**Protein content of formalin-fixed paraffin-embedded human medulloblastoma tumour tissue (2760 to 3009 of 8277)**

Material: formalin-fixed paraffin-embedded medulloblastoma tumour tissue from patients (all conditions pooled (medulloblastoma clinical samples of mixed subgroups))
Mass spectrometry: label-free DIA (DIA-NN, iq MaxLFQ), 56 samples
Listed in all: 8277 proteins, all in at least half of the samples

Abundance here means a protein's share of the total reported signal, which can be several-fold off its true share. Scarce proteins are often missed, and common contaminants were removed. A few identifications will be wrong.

PRUNE1 [Q86TP1]: 52 ppm; MRPL39 [Q9NYK5]: 52 ppm; EPHX2 [P34913]: 52 ppm, found in 55 of 56; IGSF3 [O75054]: 52 ppm; MRPL16 [Q9NX20]: 52 ppm; UBR5 [O95071]: 52 ppm; PGP [A6NDG6]: 52 ppm; WNK2 [Q9Y3S1]: 52 ppm, found in 53 of 56; CAVIN1 [Q6NZI2]: 52 ppm; NAPG [Q99747]: 52 ppm; ITPA [Q9BY32]: 52 ppm; SLK [Q9H2G2]: 52 ppm; SCAF4 [O95104]: 52 ppm; EIF1AY/EIF1AX [O14602]: 52 ppm, found in 45 of 56; ZNF579 [Q8NAF0]: 52 ppm, found in 55 of 56; EBF3/EBF1 [Q9H4W6]: 52 ppm, found in 45 of 56; ACAD9 [Q9H845]: 52 ppm; GPX3 [P22352]: 52 ppm, found in 55 of 56; ARFIP1 [P53367]: 52 ppm; LYSMD1 [Q96S90]: 52 ppm; BCAS3 [Q9H6U6]: 52 ppm; NOL3 [O60936]: 52 ppm; MPP1 [Q00013]: 52 ppm; ARID2 [Q68CP9]: 51 ppm.
ARF6 [P62330]: 51 ppm; IGKV1-5 [P01602]: 51 ppm; NFYB [P25208]: 51 ppm, found in 40 of 56; ZNF24 [P17028]: 51 ppm; LPP [Q93052]: 51 ppm; PSMB9 [P28065]: 51 ppm; SELENOF [O60613]: 51 ppm; GYS1 [P13807]: 51 ppm; ROCK2 [O75116]: 51 ppm; STK24 [Q9Y6E0]: 51 ppm, found in 55 of 56; ATP1B2 [P14415]: 51 ppm, found in 54 of 56; SRPK2 [P78362]: 51 ppm; RPL37 [P61927]: 51 ppm, found in 52 of 56; MRPL18 [Q9H0U6]: 51 ppm; CPVL [Q9H3G5]: 51 ppm; ABCB7 [O75027]: 51 ppm; TUSC3 [Q13454]: 51 ppm; SLC27A4 [Q6P1M0]: 51 ppm; EMC7 [Q9NPA0]: 51 ppm; RALGAPA1 [Q6GYQ0]: 51 ppm; DCUN1D1 [Q96GG9]: 51 ppm; CC2D1A [Q6P1N0]: 51 ppm; LIN7A [O14910]: 51 ppm; LAGE3 [Q14657]: 51 ppm, found in 39 of 56.
TMLHE [Q9NVH6]: 51 ppm; ADAM10 [O14672]: 51 ppm; POLR2L [P62875]: 51 ppm, found in 55 of 56; SF3B5 [Q9BWJ5]: 51 ppm; THEM6 [Q8WUY1]: 51 ppm; ALDH1L2 [Q3SY69]: 51 ppm; SUDS3 [Q9H7L9]: 51 ppm, found in 55 of 56; DPF2 [Q92785]: 51 ppm, found in 54 of 56; CYP27A1 [Q02318]: 51 ppm; POLD2 [P49005]: 51 ppm; GFPT1 [Q06210]: 51 ppm; EIF2B2 [P49770]: 51 ppm; INTS5 [Q6P9B9]: 51 ppm; SEL1L [Q9UBV2]: 51 ppm; RAP2B [P61225]: 51 ppm; SEH1L [Q96EE3]: 50 ppm; IDI1 [Q13907]: 50 ppm; CCDC47 [Q96A33]: 50 ppm; RELCH [Q9P260]: 50 ppm; NPEPL1 [Q8NDH3]: 50 ppm; ZC3H18 [Q86VM9]: 50 ppm; SNRNP27 [Q8WVK2]: 50 ppm, found in 40 of 56; MCMBP [Q9BTE3]: 50 ppm; EXOSC9 [Q06265]: 50 ppm, found in 40 of 56.
IRF2BP2 [Q7Z5L9]: 50 ppm; CLUH [O75153]: 50 ppm; RFX3 [P48380]: 50 ppm; DHX40 [Q8IX18]: 50 ppm; NBN [O60934]: 50 ppm; TSC22D1 [Q15714]: 50 ppm, found in 52 of 56; NUP58 [Q9BVL2]: 50 ppm; WDR43 [Q15061]: 50 ppm; VPS53 [Q5VIR6]: 50 ppm; CTPS2 [Q9NRF8]: 50 ppm; PLGRKT [Q9HBL7]: 50 ppm; FOXK2 [Q01167]: 50 ppm; GHDC [Q8N2G8]: 50 ppm; VPS33A [Q96AX1]: 50 ppm; BRD4 [O60885]: 50 ppm; FBXL18 [Q96ME1]: 50 ppm; VPS33B [Q9H267]: 50 ppm; UPF2 [Q9HAU5]: 50 ppm; GSTK1 [Q9Y2Q3]: 50 ppm; XPC [Q01831]: 50 ppm; AGO3 [Q9H9G7]: 50 ppm; AMBP [P02760]: 50 ppm; WTAP [Q15007]: 50 ppm; NDUFC2 [O95298]: 50 ppm, found in 54 of 56.
CD5L [O43866]: 50 ppm, found in 51 of 56; PPP1R8 [Q12972]: 50 ppm; AKAP8 [O43823]: 50 ppm; SHOC2 [Q9UQ13]: 50 ppm; UBE3C [Q15386]: 50 ppm; MAP2K6 [P52564]: 50 ppm; PPIL3 [Q9H2H8]: 50 ppm; ZC3H11A [O75152]: 50 ppm; SAMD1 [Q6SPF0]: 50 ppm; PLCB3 [Q01970]: 50 ppm; MORF4L2 [Q15014]: 50 ppm; ALS2 [Q96Q42]: 50 ppm, found in 55 of 56; TOM1 [O60784]: 49 ppm; TMEM30A [Q9NV96]: 49 ppm; PCBD2 [Q9H0N5]: 49 ppm; GSDME [O60443]: 49 ppm; MTX2 [O75431]: 49 ppm; USP19 [O94966]: 49 ppm; DR1 [Q01658]: 49 ppm; RAB5A [P20339]: 49 ppm; CDC40 [O60508]: 49 ppm; ARL2 [P36404]: 49 ppm, found in 55 of 56; HPCA [P84074]: 49 ppm, found in 33 of 56; ARAP1 [Q96P48]: 49 ppm.
KIF3A [Q9Y496]: 49 ppm; MDN1 [Q9NU22]: 49 ppm; MPP3 [Q13368]: 49 ppm, found in 50 of 56; BACC1 [Q8IXM2]: 49 ppm, found in 41 of 56; GAN [Q9H2C0]: 49 ppm; RPS27L [Q71UM5]: 49 ppm; RFC2 [P35250]: 49 ppm; PTBP3 [O95758]: 49 ppm; MRPS18A [Q9NVS2]: 49 ppm; TRAPPC9 [Q96Q05]: 49 ppm; FIZ1 [Q96SL8]: 49 ppm; VCPIP1 [Q96JH7]: 49 ppm; TMEM109 [Q9BVC6]: 49 ppm; STRIP1 [Q5VSL9]: 49 ppm; IGKV2-28/IGKV2-40/IGKV2D-40/… [A0A075B6P5]: 49 ppm, found in 39 of 56; SNX5 [Q9Y5X3]: 49 ppm; GTF2F1 [P35269]: 49 ppm; MRC2 [Q9UBG0]: 49 ppm; NBEA [Q8NFP9]: 49 ppm; SRCIN1 [Q9C0H9]: 49 ppm; MACROD1 [Q9BQ69]: 49 ppm; GLS [O94925]: 49 ppm; RNF214 [Q8ND24]: 49 ppm; TRAPPC6B [Q86SZ2]: 49 ppm, found in 55 of 56.
GP1BA [P07359]: 49 ppm, found in 54 of 56; TFCP2 [Q12800]: 49 ppm, found in 55 of 56; NLE1 [Q9NVX2]: 49 ppm; PITRM1 [Q5JRX3]: 49 ppm; TAB1 [Q15750]: 48 ppm; ARFGAP3 [Q9NP61]: 48 ppm; PTPRA [P18433]: 48 ppm; AP3M2 [P53677]: 48 ppm; TMED1 [Q13445]: 48 ppm; THUMPD3 [Q9BV44]: 48 ppm; RER1 [O15258]: 48 ppm; COG1 [Q8WTW3]: 48 ppm; MED17 [Q9NVC6]: 48 ppm; CAMK2B [Q13554]: 48 ppm; NUDCD3 [Q8IVD9]: 48 ppm; EMC4 [Q5J8M3]: 48 ppm, found in 41 of 56; CNN1 [P51911]: 48 ppm, found in 51 of 56; USP13 [Q92995]: 48 ppm; IMP3 [Q9NV31]: 48 ppm; PPIL4 [Q8WUA2]: 48 ppm; DDHD2 [O94830]: 48 ppm; SMAD2 [Q15796]: 48 ppm; EMC8 [O43402]: 48 ppm, found in 54 of 56; AP3S1 [Q92572]: 48 ppm.
SMC2 [O95347]: 48 ppm; THAP11 [Q96EK4]: 48 ppm, found in 55 of 56; SRSF12 [Q8WXF0]: 48 ppm, found in 55 of 56; BTF3 [P20290]: 48 ppm; ARMC8 [Q8IUR7]: 48 ppm; EBNA1BP2 [Q99848]: 48 ppm; MPP2 [Q14168]: 48 ppm; EHMT1 [Q9H9B1]: 48 ppm; MFAP4 [P55083]: 48 ppm, found in 44 of 56; ROGDI [Q9GZN7]: 48 ppm; SEPTIN10 [Q9P0V9]: 48 ppm; MBD3 [O95983]: 48 ppm; PPP1R9B [Q96SB3]: 48 ppm; TINAGL1 [Q9GZM7]: 48 ppm; CAMK2G [Q13555]: 48 ppm, found in 55 of 56; GAK [O14976]: 48 ppm; NUFIP2 [Q7Z417]: 48 ppm; AOC3 [Q16853]: 48 ppm, found in 51 of 56; MRRF [Q96E11]: 48 ppm; DES [P17661]: 48 ppm, found in 51 of 56; WIPI2 [Q9Y4P8]: 48 ppm; COG8 [Q96MW5]: 48 ppm; TYMP [P19971]: 48 ppm; WDR70 [Q9NW82]: 47 ppm.
PPP2R5C [Q13362]: 47 ppm, found in 55 of 56; NUP37 [Q8NFH4]: 47 ppm; NSD3 [Q9BZ95]: 47 ppm; IGHV3-49 [A0A0A0MS15]: 47 ppm; RAP1GAP2 [Q684P5]: 47 ppm, found in 54 of 56; RRS1 [Q15050]: 47 ppm; RAB2B [Q8WUD1]: 47 ppm, found in 55 of 56; AHCYL1 [O43865]: 47 ppm; ITGA6 [P23229]: 47 ppm; SMC4 [Q9NTJ3]: 47 ppm; MCCC1 [Q96RQ3]: 47 ppm; RPP25L [Q8N5L8]: 47 ppm, found in 55 of 56; CPT2 [P23786]: 47 ppm; PICALM [Q13492]: 47 ppm; MTMR2 [Q13614]: 47 ppm; PI4K2A [Q9BTU6]: 47 ppm; AKAP12 [Q02952]: 47 ppm; CUL2 [Q13617]: 47 ppm; NDUFB3 [O43676]: 47 ppm; RBM28 [Q9NW13]: 47 ppm; PSMB8 [P28062]: 47 ppm; CAPG [P40121]: 47 ppm; TMED5 [Q9Y3A6]: 47 ppm, found in 53 of 56; MPI [P34949]: 47 ppm.
TPPP [O94811]: 47 ppm, found in 52 of 56; PRNP [P04156]: 47 ppm; SMYD5 [Q6GMV2]: 47 ppm; CSRP1 [P21291]: 47 ppm; PGAP1 [Q75T13]: 47 ppm; DYNLL2 [Q96FJ2]: 47 ppm, found in 49 of 56; FERMT2 [Q96AC1]: 47 ppm; PDF [Q9HBH1]: 47 ppm, found in 54 of 56; DNAJB11 [Q9UBS4]: 47 ppm; HLA-C [P10321]: 47 ppm, found in 47 of 56; TJP2 [Q9UDY2]: 47 ppm; PAF1 [Q8N7H5]: 47 ppm; ARPP19 [P56211]: 47 ppm; DOCK4 [Q8N1I0]: 47 ppm, found in 55 of 56; CDK1 [P06493]: 47 ppm, found in 55 of 56; SMNDC1 [O75940]: 47 ppm; NUDT19 [A8MXV4]: 47 ppm; RIOX1 [Q9H6W3]: 47 ppm; NEO1 [Q92859]: 47 ppm, found in 54 of 56; CDKN2C [P42773]: 46 ppm, found in 54 of 56; LRRC57 [Q8N9N7]: 46 ppm; WASHC5 [Q12768]: 46 ppm; PPP1R14B [Q96C90]: 46 ppm, found in 39 of 56; EPN1 [Q9Y6I3]: 46 ppm.
NAA35 [Q5VZE5]: 46 ppm; ASNS [P08243]: 46 ppm, found in 55 of 56; HMGA1 [P17096]: 46 ppm; PTGFRN [Q9P2B2]: 46 ppm; ABRAXAS2 [Q15018]: 46 ppm; XRN1 [Q8IZH2]: 46 ppm; DHX8 [Q14562]: 46 ppm; CBR3 [O75828]: 46 ppm, found in 55 of 56; STAU2 [Q9NUL3]: 46 ppm; H2AC21 [Q8IUE6]: 46 ppm, found in 50 of 56.